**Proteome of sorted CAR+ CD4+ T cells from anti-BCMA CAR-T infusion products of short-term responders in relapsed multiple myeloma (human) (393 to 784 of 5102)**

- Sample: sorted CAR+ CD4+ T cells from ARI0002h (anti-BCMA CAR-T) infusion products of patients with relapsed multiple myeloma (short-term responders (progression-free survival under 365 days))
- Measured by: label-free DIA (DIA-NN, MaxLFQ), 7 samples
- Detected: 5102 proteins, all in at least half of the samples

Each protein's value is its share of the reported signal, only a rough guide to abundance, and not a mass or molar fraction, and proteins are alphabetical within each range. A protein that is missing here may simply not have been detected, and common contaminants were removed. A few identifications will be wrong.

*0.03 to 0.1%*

| gene | description |
| --- | --- |
| ACTA2/ACTC1 | Actin, aortic smooth muscle |
| ACTBL2 | Beta-actin-like protein 2 |
| ACTR1A | Alpha-centractin |
| AHSA1 | Activator of 90 kDa heat shock protein ATPase homolog 1 |
| AIFM1 | Apoptosis-inducing factor 1, mitochondrial |
| ANXA11 | Annexin A11 |
| APOL2 | Apolipoprotein L2 |
| ARL8B | ADP-ribosylation factor-like protein 8B |
| ATP1A1 | Sodium/potassium-transporting ATPase subunit alpha-1 |
| ATP2A2 | Sarcoplasmic/endoplasmic reticulum calcium ATPase 2 |
| ATP5MK | ATP synthase F(0) complex subunit k, mitochondrial |
| BACC1 | BPTF-associated chromatin complex component 1 |
| BCAP31 | B-cell receptor-associated protein 31 |
| CALM1/CALM2/CALM3 | Calmodulin-1 |
| CAND1 | Cullin-associated NEDD8-dissociated protein 1 |
| CAPG | Macrophage-capping protein |
| CD247 | T-cell surface glycoprotein CD3 zeta chain |
| CD3D | T-cell surface glycoprotein CD3 delta chain |
| CD47 | Leukocyte surface antigen CD47 |
| CD5 | T-cell surface glycoprotein CD5 |
| CD99 | CD99 antigen |
| CNN2 | Calponin-2 |
| COPG1 | Coatomer subunit gamma-1 |
| DARS1 | Aspartate--tRNA ligase, cytoplasmic |
| DDX3X | ATP-dependent RNA helicase DDX3X |
| DECR1 | 2,4-dienoyl-CoA reductase [(3E)-enoyl-CoA-producing], mitochondrial |
| DEK | Protein DEK |
| DHCR24 | Delta(24)-sterol reductase |
| DHX15 | ATP-dependent RNA helicase DHX15 |
| EIF3B | Eukaryotic translation initiation factor 3 subunit B |
| EIF3E | Eukaryotic translation initiation factor 3 subunit E |
| EIF3L | Eukaryotic translation initiation factor 3 subunit L |
| EIF4H | Eukaryotic translation initiation factor 4H |
| ETFA | Electron transfer flavoprotein subunit alpha, mitochondrial |
| ETHE1 | Persulfide dioxygenase ETHE1, mitochondrial |
| FH | Fumarate hydratase, mitochondrial |
| FKBP8 | Peptidyl-prolyl cis-trans isomerase FKBP8 |
| FSCN1 | Fascin |
| GLS | Glutaminase kidney isoform, mitochondrial |
| GNB1 | Guanine nucleotide-binding protein G(I)/G(S)/G(T) subunit beta-1 |
| HDAC1 | Histone deacetylase 1 |
| HLA-DPB1 | HLA class II histocompatibility antigen, DP beta 1 chain |
| LMNB2 | Lamin-B2 |
| LRPPRC | Leucine-rich PPR motif-containing protein, mitochondrial |
| MAPRE1 | Microtubule-associated protein RP/EB family member 1 |
| MCM2 | DNA replication licensing factor MCM2 |
| MCM5 | DNA replication licensing factor MCM5 |
| MTHFD1 | C-1-tetrahydrofolate synthase, cytoplasmic |
| MVP | Major vault protein |
| MYL12B/MYL12A | Myosin regulatory light chain 12B |
| MYL6 | Myosin light polypeptide 6 |
| NHERF1 | Na(+)/H(+) exchange regulatory cofactor NHE-RF1 |
| NME1 | Nucleoside diphosphate kinase A |
| NUCB1 | Nucleobindin-1 |
| NUDC | Nuclear migration protein nudC |
| PDHA1 | Pyruvate dehydrogenase E1 component subunit alpha, somatic form, mitochondrial |
| PLS1 | Plastin-1 |
| PPT1 | Palmitoyl-protein thioesterase 1 |
| PRDX5 | Peroxiredoxin-5, mitochondrial |
| PSMA3 | Proteasome subunit alpha type-3 |
| PSMB4 | Proteasome subunit beta type-4 |
| PSMB8 | Proteasome subunit beta type-8 |
| RAB14 | Ras-related protein Rab-14 |
| RAB1B | Ras-related protein Rab-1B |
| RAB6A | Ras-related protein Rab-6A |
| REEP5 | Receptor expression-enhancing protein 5 |
| RPL13 | Large ribosomal subunit protein eL13 |
| RPL29 | Large ribosomal subunit protein eL29 |
| RPL6 | Large ribosomal subunit protein eL6 |
| RPL9 | Large ribosomal subunit protein uL6 |
| RPS12 | Small ribosomal subunit protein eS12 |
| RPS15 | Small ribosomal subunit protein uS19 |
| RRM2 | Ribonucleoside-diphosphate reductase subunit M2 |
| SATB1 | DNA-binding protein SATB1 |
| SEPTIN9 | Septin-9 |
| SF3B3 | Splicing factor 3B subunit 3 |
| SLC25A11 | Mitochondrial 2-oxoglutarate/malate carrier protein |
| SNRPA | U1 small nuclear ribonucleoprotein A |
| SRI | Sorcin |
| SRSF7 | Serine/arginine-rich splicing factor 7 |
| SSR4 | Translocon-associated protein subunit delta |
| STMN1 | Stathmin |
| STT3A | Dolichyl-diphosphooligosaccharide--protein glycosyltransferase subunit STT3A |
| STT3B | Dolichyl-diphosphooligosaccharide--protein glycosyltransferase subunit STT3B |
| SUN2 | SUN domain-containing protein 2 |
| TMED2 | Transmembrane emp24 domain-containing protein 2 |
| TOMM5 | Mitochondrial import receptor subunit TOM5 homolog |
| TP53BP1 | TP53-binding protein 1 |
| TPM3 | Tropomyosin alpha-3 chain |
| TRA2B | Transformer-2 protein homolog beta |
| TRAP1 | Heat shock protein 75 kDa, mitochondrial |
| UBE2D3 | Ubiquitin-conjugating enzyme E2 D3 |
| UBE2I | SUMO-conjugating enzyme UBC9 |
| UXS1 | UDP-glucuronic acid decarboxylase 1 |
| WDR43 | WD repeat-containing protein 43 |
| YARS1 | Tyrosine--tRNA ligase, cytoplasmic |
| YWHAH | 14-3-3 protein eta |

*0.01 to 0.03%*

| gene name | protein name |
| --- | --- |
| AARS1 | Alanine--tRNA ligase, cytoplasmic |
| ACADM | Medium-chain specific acyl-CoA dehydrogenase, mitochondrial |
| ACAT1 | Acetyl-CoA acetyltransferase, mitochondrial |
| ACO2 | Aconitate hydratase, mitochondrial |
| ACTL6A | Actin-like protein 6A |
| ADAR | Double-stranded RNA-specific adenosine deaminase |
| ADRM1 | Proteasomal ubiquitin receptor ADRM1 |
| AHCY | Adenosylhomocysteinase |
| AIP | AH receptor-interacting protein |
| AK3 | GTP:AMP phosphotransferase AK3, mitochondrial |
| AKR1A1 | Aldo-keto reductase family 1 member A1 |
| ALDH18A1 | Delta-1-pyrroline-5-carboxylate synthase |
| ALDH9A1 | 4-trimethylaminobutyraldehyde dehydrogenase |
| ALDOC | Fructose-bisphosphate aldolase C |
| ALYREF | THO complex subunit 4 |
| ANP32A | Acidic leucine-rich nuclear phosphoprotein 32 family member A |
| ANP32B | Acidic leucine-rich nuclear phosphoprotein 32 family member B |
| AP2A1 | AP-2 complex subunit alpha-1 |
| AP2B1 | AP-2 complex subunit beta |
| APEH | Acylamino-acid-releasing enzyme |
| API5 | Apoptosis inhibitor 5 |
| APMAP | Adipocyte plasma membrane-associated protein |
| ARF4 | ADP-ribosylation factor 4 |
| ARHGEF1 | Rho guanine nucleotide exchange factor 1 |
| ARL6IP1 | ADP-ribosylation factor-like protein 6-interacting protein 1 |
| ARL8A | ADP-ribosylation factor-like protein 8A |
| ARPC5 | Actin-related protein 2/3 complex subunit 5 |
| ATAD3A | ATPase family AAA domain-containing protein 3A |
| ATIC | Bifunctional purine biosynthesis protein ATIC |
| ATP5F1E/ATP5F1EP2 | ATP synthase F(1) complex subunit epsilon, mitochondrial |
| ATP5PD | ATP synthase peripheral stalk subunit d, mitochondrial |
| ATP6V1A | V-type proton ATPase catalytic subunit A |
| ATP6V1B2 | V-type proton ATPase subunit B, brain isoform |
| ATP6V1E1 | V-type proton ATPase subunit E 1 |
| BCLAF1 | Bcl-2-associated transcription factor 1 |
| BUB3 | Mitotic checkpoint protein BUB3 |
| BZW1 | eIF5-mimic protein 2 |
| CAB39 | Calcium-binding protein 39 |
| CACYBP | Calcyclin-binding protein |
| CAPNS1 | Calpain small subunit 1 |
| CAT | Catalase |
| CBFB | Core-binding factor subunit beta |
| CBL | E3 ubiquitin-protein ligase CBL |
| CBX3 | Chromobox protein homolog 3 |
| CCAR2 | Cell cycle and apoptosis regulator protein 2 |
| CCT6B | T-complex protein 1 subunit zeta-2 |
| CD2 | T-cell surface antigen CD2 |
| CD3E | T-cell surface glycoprotein CD3 epsilon chain |
| CD44 | CD44 antigen |
| CD82 | CD82 antigen |
| CDK1 | Cyclin-dependent kinase 1 |
| CENATAC | Centrosomal AT-AC splicing factor |
| CFAP298 | Cilia- and flagella-associated protein 298 |
| CHMP4B | Charged multivesicular body protein 4b |
| CISD2 | CDGSH iron-sulfur domain-containing protein 2 |
| CNDP2 | Cytosolic non-specific dipeptidase |
| COMT | Catechol O-methyltransferase |
| COPA | Coatomer subunit alpha |
| COPB1 | Coatomer subunit beta |
| COPZ1 | Coatomer subunit zeta-1 |
| COX5A | Cytochrome c oxidase subunit 5A, mitochondrial |
| COX5B | Cytochrome c oxidase subunit 5B, mitochondrial |
| COX6B1 | Cytochrome c oxidase subunit 6B1 |
| COX7A2 | Cytochrome c oxidase subunit 7A2, mitochondrial |
| CPOX | Oxygen-dependent coproporphyrinogen-III oxidase, mitochondrial |
| CPT1A | Carnitine O-palmitoyltransferase 1, liver isoform |
| CSE1L | Exportin-2 |
| CSK | Tyrosine-protein kinase CSK |
| CYB5A | Cytochrome b5 |
| CYB5B | Cytochrome b5 type B |
| CYB5R3 | NADH-cytochrome b5 reductase 3 |
| CYBC1 | Cytochrome b-245 chaperone 1 |
| DBI | Acyl-CoA-binding protein |
| DDX17 | Probable ATP-dependent RNA helicase DDX17 |
| DDX21 | Nucleolar RNA helicase 2 |
| DDX39B | Spliceosome RNA helicase DDX39B |
| DIDO1 | Death-inducer obliterator 1 |
| DLST | Dihydrolipoyllysine-residue succinyltransferase component of 2-oxoglutarate dehydrogenase complex, mitochondrial |
| DOCK2 | Dedicator of cytokinesis protein 2 |
| DPM1 | Dolichol-phosphate mannosyltransferase subunit 1 |
| DPM3 | Dolichol-phosphate mannosyltransferase subunit 3 |
| DPP3 | Dipeptidyl peptidase 3 |
| DPYSL2 | Dihydropyrimidinase-related protein 2 |
| DTYMK | Thymidylate kinase |
| DYNLL1 | Dynein light chain 1, cytoplasmic |
| ECI1 | Enoyl-CoA delta isomerase 1, mitochondrial |
| EEF1D | Elongation factor 1-delta |
| EIF2S3 | Eukaryotic translation initiation factor 2 subunit 3 |
| EIF3C | Eukaryotic translation initiation factor 3 subunit C |
| EIF3G | Eukaryotic translation initiation factor 3 subunit G |
| EIF4G1 | Eukaryotic translation initiation factor 4 gamma 1 |
| EIF4G2 | Eukaryotic translation initiation factor 4 gamma 2 |
| ELMO1 | Engulfment and cell motility protein 1 |
| ENO2 | Gamma-enolase |
| ERAP1 | Endoplasmic reticulum aminopeptidase 1 |
| ERG28 | Ergosterol biosynthetic protein 28 homolog |
| ETFB | Electron transfer flavoprotein subunit beta |
| EWSR1 | RNA-binding protein EWS |
| FASN | Fatty acid synthase |
| FDXR | NADPH:adrenodoxin oxidoreductase, mitochondrial |
| FEN1 | Flap endonuclease 1 |
| FKBP3 | Peptidyl-prolyl cis-trans isomerase FKBP3 |
| FKBP4 | Peptidyl-prolyl cis-trans isomerase FKBP4 |
| FLOT2 | Flotillin-2 |
| FUBP1 | Far upstream element-binding protein 1 |
| G3BP1 | Ras GTPase-activating protein-binding protein 1 |
| GATD3 | Glutamine amidotransferase-like class 1 domain-containing protein 3, mitochondrial |
| GBP2 | Guanylate-binding protein 2 |
| GBP5 | Guanylate-binding protein 5 |
| GFUS | GDP-L-fucose synthase |
| GIMAP1 | GTPase IMAP family member 1 |
| GIMAP5 | GTPase IMAP family member 5 |
| GK | Glycerol kinase |
| GLG1 | Golgi apparatus protein 1 |
| GNAI3 | Guanine nucleotide-binding protein G(i) subunit alpha-3 |
| GNAS | Guanine nucleotide-binding protein G(s) subunit alpha isoforms XLas |
| GOLGA3 | Golgin subfamily A member 3 |
| GOLT1B | Vesicle transport protein GOT1B |
| GRB2 | Growth factor receptor-bound protein 2 |
| GZMB | Granzyme B |
| H2AC4/H2AC25 | Histone H2A type 1-B/E |
| HADH | Hydroxyacyl-coenzyme A dehydrogenase, mitochondrial |
| HADHA | Trifunctional enzyme subunit alpha, mitochondrial |
| HARS1 | Histidine--tRNA ligase, cytoplasmic |
| HIGD1A | HIG1 domain family member 1A, mitochondrial |
| HNRNPA0 | Heterogeneous nuclear ribonucleoprotein A0 |
| HNRNPAB | Heterogeneous nuclear ribonucleoprotein A/B |
| HNRNPUL1 | Heterogeneous nuclear ribonucleoprotein U-like protein 1 |
| HNRNPUL2 | Heterogeneous nuclear ribonucleoprotein U-like protein 2 |
| HP1BP3 | Heterochromatin protein 1-binding protein 3 |
| HSD17B10 | 3-hydroxyacyl-CoA dehydrogenase type-2 |
| HSPA4 | Heat shock 70 kDa protein 4 |
| HSPH1 | Heat shock protein 105 kDa |
| HYOU1 | Hypoxia up-regulated protein 1 |
| IDH3B | Isocitrate dehydrogenase [NAD] subunit beta, mitochondrial |
| IFI16 | Gamma-interferon-inducible protein 16 |
| IFIH1 | Interferon-induced helicase C domain-containing protein 1 |
| IKZF1 | DNA-binding protein Ikaros |
| ILF3 | Interleukin enhancer-binding factor 3 |
| IQGAP1 | Ras GTPase-activating-like protein IQGAP1 |
| ITGB1 | Integrin beta-1 |
| KARS1 | Lysine--tRNA ligase |
| KHSRP | Far upstream element-binding protein 2 |
| LETM1 | Mitochondrial proton/calcium exchanger protein |
| LGALS3BP | Galectin-3-binding protein |
| LONP1 | Lon protease homolog, mitochondrial |
| M6PR | Cation-dependent mannose-6-phosphate receptor |
| MACROH2A1 | Core histone macro-H2A.1 |
| MAD2L1 | Mitotic spindle assembly checkpoint protein MAD2A |
| MAGOH | Protein mago nashi homolog |
| MAGT1 | Dolichyl-diphosphooligosaccharide--protein glycosyltransferase subunit MAGT1 |
| MAT2A | S-adenosylmethionine synthase isoform type-2 |
| MCM3 | DNA replication licensing factor MCM3 |
| MCM4 | DNA replication licensing factor MCM4 |
| MCM7 | DNA replication licensing factor MCM7 |
| MICOS10 | MICOS complex subunit MIC10 |
| MLEC | Malectin |
| MOB1B/MOB1A | MOB kinase activator 1B |
| MRPL12 | Large ribosomal subunit protein bL12m |
| MRPL13 | Large ribosomal subunit protein uL13m |
| MTA2 | Metastasis-associated protein MTA2 |
| MTHFD2 | Bifunctional methylenetetrahydrofolate dehydrogenase/cyclohydrolase, mitochondrial |
| MVD | Diphosphomevalonate decarboxylase |
| NACA | Nascent polypeptide-associated complex subunit alpha, muscle-specific form |
| NAP1L4 | Nucleosome assembly protein 1-like 4 |
| NAPA | Alpha-soluble NSF attachment protein |
| NCALD | Neurocalcin-delta |
| NDUFA13 | NADH dehydrogenase [ubiquinone] 1 alpha subcomplex subunit 13 |
| NDUFB5 | NADH dehydrogenase [ubiquinone] 1 beta subcomplex subunit 5, mitochondrial |
| NDUFC2 | NADH dehydrogenase [ubiquinone] 1 subunit C2 |
| NDUFS1 | NADH-ubiquinone oxidoreductase 75 kDa subunit, mitochondrial |
| NDUFS3 | NADH dehydrogenase [ubiquinone] iron-sulfur protein 3, mitochondrial |
| NNT | NAD(P) transhydrogenase, mitochondrial |
| NOP58 | Nucleolar protein 58 |
| NUDT21 | Cleavage and polyadenylation specificity factor subunit 5 |
| NUP205 | Nuclear pore complex protein Nup205 |
| NUP210 | Nuclear pore membrane glycoprotein 210 |
| NUP93 | Nuclear pore complex protein Nup93 |
| NUP98 | Nuclear pore complex protein Nup98-Nup96 |
| OSTF1 | Osteoclast-stimulating factor 1 |
| OXCT1 | Succinyl-CoA:3-ketoacid coenzyme A transferase 1, mitochondrial |
| PABPC1 | Polyadenylate-binding protein 1 |
| PCBP2 | Poly(rC)-binding protein 2 |
| PCK2 | Phosphoenolpyruvate carboxykinase [GTP], mitochondrial |
| PDHB | Pyruvate dehydrogenase E1 component subunit beta, mitochondrial |
| PGAM5 | Serine/threonine-protein phosphatase PGAM5, mitochondrial |
| PGRMC1 | Membrane-associated progesterone receptor component 1 |
| PML | Protein PML |
| PNN | Pinin |
| PNP | Purine nucleoside phosphorylase |
| POLR2E | DNA-directed RNA polymerases I, II, and III subunit RPABC1 |
| PPA1 | Inorganic pyrophosphatase |
| PPA2 | Inorganic pyrophosphatase 2, mitochondrial |
| PPP1CA | Serine/threonine-protein phosphatase PP1-alpha catalytic subunit |
| PPP2R1A | Serine/threonine-protein phosphatase 2A 65 kDa regulatory subunit A alpha isoform |
| PRKDC | DNA-dependent protein kinase catalytic subunit |
| PRMT1 | Protein arginine N-methyltransferase 1 |
| PRPF8 | Pre-mRNA-processing-splicing factor 8 |
| PSIP1 | PC4 and SFRS1-interacting protein |
| PSMA5 | Proteasome subunit alpha type-5 |
| PSMB10 | Proteasome subunit beta type-10 |
| PSMB2 | Proteasome subunit beta type-2 |
| PSMC2 | 26S proteasome regulatory subunit 7 |
| PSMC5 | 26S proteasome regulatory subunit 8 |
| PSMD1 | 26S proteasome non-ATPase regulatory subunit 1 |
| PSMD11 | 26S proteasome non-ATPase regulatory subunit 11 |
| PSMD13 | 26S proteasome non-ATPase regulatory subunit 13 |
| PSMD2 | 26S proteasome non-ATPase regulatory subunit 2 |
| PSMD6 | 26S proteasome non-ATPase regulatory subunit 6 |
| RAB18 | Ras-related protein Rab-18 |
| RAB21 | Ras-related protein Rab-21 |
| RAB27A | Ras-related protein Rab-27A |
| RAB2A | Ras-related protein Rab-2A |
| RAB35 | Ras-related protein Rab-35 |
| RAB8A | Ras-related protein Rab-8A |
| RAB8B | Ras-related protein Rab-8B |
| RALB | Ras-related protein Ral-B |
| RECQL | ATP-dependent DNA helicase Q1 |
| RHOG | Rho-related GTP-binding protein RhoG |
| RNF213 | E3 ubiquitin-protein ligase RNF213 |
| RPL21 | Large ribosomal subunit protein eL21 |
| RPL35 | Large ribosomal subunit protein uL29 |
| RPL36AL | Ribosomal protein eL42-like |
| RPL37A | Large ribosomal subunit protein eL43 |
| RPL4 | Large ribosomal subunit protein uL4 |
| RPS10 | Small ribosomal subunit protein eS10 |
| RPS21 | Small ribosomal subunit protein eS21 |
| RPS23 | Small ribosomal subunit protein uS12 |
| RPS24 | Small ribosomal subunit protein eS24 |
| RPS29 | Small ribosomal subunit protein uS14 |
| RTN3 | Reticulon-3 |
| RUVBL1 | RuvB-like 1 |
| RUVBL2 | RuvB-like 2 |
| SACM1L | Phosphatidylinositol-3-phosphatase SAC1 |
| SAP18 | Histone deacetylase complex subunit SAP18 |
| SAR1A | Small COPII coat GTPase SAR1A |
| SARNP | SAP domain-containing ribonucleoprotein |
| SARS1 | Serine--tRNA ligase, cytoplasmic |
| SDHB | Succinate dehydrogenase [ubiquinone] iron-sulfur subunit, mitochondrial |
| SEC11A | Signal peptidase complex catalytic subunit SEC11A |
| SERBP1 | SERPINE1 mRNA-binding protein 1 |
| SERPINB1 | Leukocyte elastase inhibitor |
| SF3B1 | Splicing factor 3B subunit 1 |
| SFPQ | Splicing factor, proline- and glutamine-rich |
| SKP1 | S-phase kinase-associated protein 1 |
| SLC25A20 | Mitochondrial carnitine/acylcarnitine carrier protein |
| SLC25A24 | Mitochondrial adenyl nucleotide antiporter SLC25A24 |
| SLC7A5 | Large neutral amino acids transporter small subunit 1 |
| SMARCA5 | SWI/SNF-related matrix-associated actin-dependent regulator of chromatin subfamily A member 5 |
| SMC4 | Structural maintenance of chromosomes protein 4 |
| SNRNP200 | U5 small nuclear ribonucleoprotein 200 kDa helicase |
| SNRPB2 | U2 small nuclear ribonucleoprotein B'' |
| SNRPF | Small nuclear ribonucleoprotein F |
| SPN | Leukosialin |
| SPTAN1 | Spectrin alpha chain, non-erythrocytic 1 |
| SRP14 | Signal recognition particle 14 kDa protein |
| SRPRB | Signal recognition particle receptor subunit beta |
| SSB | Lupus La protein |
| SSRP1 | FACT complex subunit SSRP1 |
| ST13 | Hsc70-interacting protein |
| STAT5B | Signal transducer and activator of transcription 5B |
| SUCLG1 | Succinate--CoA ligase [ADP/GDP-forming] subunit alpha, mitochondrial |
| SUPT16H | FACT complex subunit SPT16 |
| SYNE2 | Nesprin-2 |
| TARDBP | TAR DNA-binding protein 43 |
| TARS1 | Threonine--tRNA ligase 1, cytoplasmic |
| TBCB | Tubulin-folding cofactor B |
| TFAM | Transcription factor A, mitochondrial |
| TIPRL | TIP41-like protein |
| TLN1 | Talin-1 |
| TMED5 | Transmembrane emp24 domain-containing protein 5 |
| TMED9 | Transmembrane emp24 domain-containing protein 9 |
| TMEM97 | Sigma intracellular receptor 2 |
| TNPO1 | Transportin-1 |
| TOMM20 | Mitochondrial import receptor subunit TOM20 homolog |
| TOMM22 | Mitochondrial import receptor subunit TOM22 homolog |
| TOMM70 | Mitochondrial import receptor subunit TOM70 |
| TOP2A | DNA topoisomerase 2-alpha |
| TOR1AIP1 | Torsin-1A-interacting protein 1 |
| TPM4 | Tropomyosin alpha-4 chain |
| TPP1 | Tripeptidyl-peptidase 1 |
| TRAC | T cell receptor alpha chain constant |
| TWF2 | Twinfilin-2 |
| TXNDC5 | Thioredoxin domain-containing protein 5 |
| UBA2 | SUMO-activating enzyme subunit 2 |
| UBQLN4 | Ubiquilin-4 |
| UGP2 | UTP--glucose-1-phosphate uridylyltransferase |
| UNG | Uracil-DNA glycosylase |
| UQCRC2 | Cytochrome b-c1 complex subunit 2, mitochondrial |
| UQCRFS1 | Cytochrome b-c1 complex subunit Rieske, mitochondrial |
| USP14 | Ubiquitin carboxyl-terminal hydrolase 14 |
| USP5 | Ubiquitin carboxyl-terminal hydrolase 5 |
| VDAC3 | Non-selective voltage-gated ion channel VDAC3 |
| ZAP70 | Tyrosine-protein kinase ZAP-70 |
| ZMPSTE24 | CAAX prenyl protease 1 homolog |